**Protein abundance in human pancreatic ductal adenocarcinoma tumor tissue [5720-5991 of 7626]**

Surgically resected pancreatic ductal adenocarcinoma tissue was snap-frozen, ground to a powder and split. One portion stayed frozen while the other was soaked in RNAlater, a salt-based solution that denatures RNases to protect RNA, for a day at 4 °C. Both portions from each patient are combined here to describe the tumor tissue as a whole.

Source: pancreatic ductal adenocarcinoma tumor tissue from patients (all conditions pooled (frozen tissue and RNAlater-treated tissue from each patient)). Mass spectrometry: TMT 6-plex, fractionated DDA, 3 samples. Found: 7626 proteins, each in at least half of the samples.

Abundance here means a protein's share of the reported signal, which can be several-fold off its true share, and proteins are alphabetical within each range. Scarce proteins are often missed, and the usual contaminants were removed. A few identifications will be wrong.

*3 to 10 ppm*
ABHD15 [Q6UXT9]
ABHD17C [Q6PCB6]
ABL1 [P00519]
ACP6 [Q9NPH0]
ADAMTS2 [O95450]
ADCY7 [P51828]
AMFR [Q9UKV5]
AP5M1 [Q9H0R1]
AQP12A/AQP12B [Q8IXF9]
ARHGAP31 [Q2M1Z3]
ARHGEF10 [O15013]
ARHGEF16 [Q5VV41]
ATF7IP [Q6VMQ6]
ATG2B [Q96BY7]
ATG9A [Q7Z3C6]
ATPAF2 [Q8N5M1]
B3GALT5 [Q9Y2C3]
BACE2 [Q9Y5Z0]
BAZ2A [Q9UIF9]
BBS2 [Q9BXC9]
BBS4 [Q96RK4]
BBS9 [Q3SYG4]
BCL2L1 [Q07817]
BIN3 [Q9NQY0]
BLOC1S5 [Q8TDH9]
BORCS8 [Q96FH0]
BRMS1L [Q5PSV4]
C19orf25 [Q9UFG5]
C4orf33 [Q8N1A6]
CACUL1 [Q86Y37]
CAMSAP1 [Q5T5Y3]
CBL [P22681]
CCDC167 [Q9P0B6]
CCDC88C [Q9P219]
CCNT2 [O60583]
CD200 [P41217]
CD8A [P01732]
CDC26 [Q8NHZ8]
CDK13 [Q14004]
CELF2 [O95319]
CEP170B [Q9Y4F5]
CFD [P00746]
CGAS [Q8N884]
CHD8/CHD7 [Q9HCK8]
CIAO2A [Q9H5X1]
CLDN10 [P78369]
CLTCL1 [P53675]
CMC2 [Q9NRP2]
COMMD3 [Q9UBI1]
COX19 [Q49B96]
CSGALNACT2 [Q8N6G5]
CSNK1G3 [Q9Y6M4]
CYB5R2 [Q6BCY4]
DAP [P51397]
DCTN5 [Q9BTE1]
DDX51 [Q8N8A6]
DDX56 [Q9NY93]
DEPDC5 [O75140]
DGKH [Q86XP1]
DHX37 [Q8IY37]
DIPK2A [Q8NDZ4]
DMAC2 [Q9NW81]
DNTTIP1 [Q9H147]
DOK3 [Q7L591]
DPP8 [Q6V1X1]
DYNC2H1 [Q8NCM8]
EDNRA [P25101]
EIF2AK4 [Q9P2K8]
ENTPD5 [O75356]
ERCC4 [Q92889]
EVI5 [O60447]
EXOC3L2 [Q2M3D2]
EXOSC7 [Q15024]
EXOSC8 [Q96B26]
F10 [P00742]
FAAH [O00519]
FDX2 [Q6P4F2]
FER1L6 [Q2WGJ9]
FGD5 [Q6ZNL6]
FGL1 [Q08830]
FHIP2B [Q86V87]
FRG1 [Q14331]
FRMD6 [Q96NE9]
FUNDC1 [Q8IVP5]
GAP43 [P17677]
GIMAP2 [Q9UG22]
GNA12 [Q03113]
GNG11/GNGT1/GNGT2 [P61952]
GNPNAT1 [Q96EK6]
GORAB [Q5T7V8]
GPKOW [Q92917]
GTF2A2 [P52657]
GTF3C5 [Q9Y5Q8]
GZMH [P20718]
HDAC3 [O15379]
HEATR3 [Q7Z4Q2]
HOGA1 [Q86XE5]
HOMER2 [Q9NSB8]
HPGD [P15428]
ICAM3 [P32942]
IFIH1 [Q9BYX4]
IFT122 [Q9HBG6]
IGF2 [P01344]
KALRN [O60229]
KATNB1 [Q9BVA0]
KCNN4 [O15554]
KDM2A [Q9Y2K7]
KDM5C [P41229]
KIDINS220 [Q9ULH0]
KLC2 [Q9H0B6]
KMT2D [O14686]
KRI1 [Q8N9T8]
LARP4 [Q71RC2]
LIG1 [P18858]
LIMS2 [Q7Z4I7]
LMF1 [Q96S06]
LONP2 [Q86WA8]
LRRC1 [Q9BTT6]
MADD [Q8WXG6]
MAGI1 [Q96QZ7]
MAK16 [Q9BXY0]
MAP3K2 [Q9Y2U5]
MATN3 [O15232]
MCRIP1 [C9JLW8]
MED16 [Q9Y2X0]
MED28 [Q9H204]
MELTF [P08582]
MEMO1 [Q9Y316]
MFSD5 [Q6N075]
MIB1 [Q86YT6]
MLX [Q9UH92]
MMS22L [Q6ZRQ5]
MRPL3 [P09001]
MRPS26 [Q9BYN8]
MSRB2 [Q9Y3D2]
MYO19 [Q96H55]
MYORG [Q6NSJ0]
NAA38 [Q9BRA0]
NBEA [Q8NFP9]
NCBP3 [Q53F19]
NDUFAF1 [Q9Y375]
NEDD1 [Q8NHV4]
NFIB [O00712]
NOA1 [Q8NC60]
NOL9 [Q5SY16]
NOP14 [P78316]
NRF1 [Q16656]
NSMCE3 [Q96MG7]
NUDT18 [Q6ZVK8]
NVL [O15381]
OTUD4 [Q01804]
OTUD6B [Q8N6M0]
PAN2 [Q504Q3]
PARG [Q86W56]
PCSK2 [P16519]
PDGFC [Q9NRA1]
PDZD8 [Q8NEN9]
PDZRN3 [Q9UPQ7]
PEX3 [P56589]
PGPEP1 [Q9NXJ5]
PHRF1 [Q9P1Y6]
PIK3C2B [O00750]
PIK3R2 [O00459]
PKD2 [Q13563]
PLCB4 [Q15147]
PLCL2 [Q9UPR0]
PLEKHA1 [Q9HB21]
POLR1B [Q9H9Y6]
POLR2H [P52434]
POLR3E [Q9NVU0]
PORCN [Q9H237]
POTEI [P0CG38]
PPIL2 [Q13356]
PRSS23 [O95084]
PRXL2B [Q8TBF2]
PTEN [P60484]
PTPN2 [P17706]
PTPRN [Q16849]
PTPRO [Q16827]
PYCR3 [Q53H96]
RABL3 [Q5HYI8]
RAI1 [Q7Z5J4]
RBP7 [Q96R05]
RC3H1 [Q5TC82]
RCE1 [Q9Y256]
RFX1 [P22670]
RFX5 [P48382]
RGS14 [O43566]
RGS19 [P49795]
RHBDD2 [Q6NTF9]
RHOBTB3 [O94955]
RNF185 [Q96GF1]
RNF220 [Q5VTB9]
RNF25 [Q96BH1]
RRM2 [P31350]
RRP8 [O43159]
RSBN1 [Q5VWQ0]
RWDD4 [Q6NW29]
S100A1 [P23297]
SAMD8 [Q96LT4]
SCARB1 [Q8WTV0]
SCRN3 [Q0VDG4]
SDC4 [P31431]
SDCBP2 [Q9H190]
SDR16C5 [Q8N3Y7]
SEMA3C [Q99985]
SFRP5 [Q5T4F7]
SH3PXD2A [Q5TCZ1]
SHPK [Q9UHJ6]
SIGLEC1 [Q9BZZ2]
SIRT3 [Q9NTG7]
SLC16A7 [O60669]
SLC25A35 [Q3KQZ1]
SLC2A6 [Q9UGQ3]
SLC33A1 [O00400]
SLC8B1 [Q6J4K2]
SMARCAD1 [Q9H4L7]
SMARCB1 [Q12824]
SMC4 [Q9NTJ3]
SMNDC1 [O75940]
SMPDL3A [Q92484]
SNX30 [Q5VWJ9]
SOX9 [P48436]
SPAST [Q9UBP0]
SRGAP1 [Q7Z6B7]
STEEP1 [Q9H5V9]
SUMF1 [Q8NBK3]
SUZ12 [Q15022]
SYNGR3 [O43761]
SYNJ2 [O15056]
TACC2 [O95359]
TAF2 [Q6P1X5]
TAMM41 [Q96BW9]
TAPT1 [Q6NXT6]
TFF3 [Q07654]
TIMM17A [Q99595]
TLR1 [Q15399]
TMA16 [Q96EY4]
TMCC3 [Q9ULS5]
TMEM141 [Q96I45]
TMEM160 [Q9NX00]
TMEM50A [O95807]
TMEM63B [Q5T3F8]
TPST1 [O60507]
TRAPPC2B/TRAPPC2 [P0DI82]
TREX1 [Q9NSU2]
TRIM5 [Q9C035]
TTC7A [Q9ULT0]
TTF2 [Q9UNY4]
UBE2F [Q969M7]
UBE2G2 [P60604]
UBE2J1 [Q9Y385]
UBE2Q1 [Q7Z7E8]
UBL5 [Q9BZL1]
UNK [Q9C0B0]
UQCC1 [Q9NVA1]
USP46 [P62068]
UTP3 [Q9NQZ2]
VLDLR [P98155]
VSNL1 [P62760]
WDR45 [Q9Y484]
YIPF3 [Q9GZM5]
ZBED1 [O96006]
ZBTB8OS [Q8IWT0]
ZDHHC17 [Q8IUH5]
ZDHHC20 [Q5W0Z9]
ZMIZ1 [Q9ULJ6]
ZMYND11 [Q15326]
ZNF330 [Q9Y3S2]
ZNF451 [Q9Y4E5]
ZNF622 [Q969S3]
ZNF76/ZNF143 [P36508]